## Homo sapiens LOC105372481 (Endogenous retrovirus group K3 member 1) [B3KNS4]

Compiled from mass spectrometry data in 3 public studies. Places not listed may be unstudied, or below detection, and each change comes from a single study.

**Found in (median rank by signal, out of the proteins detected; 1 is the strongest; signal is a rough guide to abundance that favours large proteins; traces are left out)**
  T-ALL cells: #2500 of 7500 (1 study)
  iPSC-derived astrocytes (Homo sapiens with JC polyomavirus): #4600 of 7600 (1 study)
  LM2 cells: #5100 of 7400 (1 study)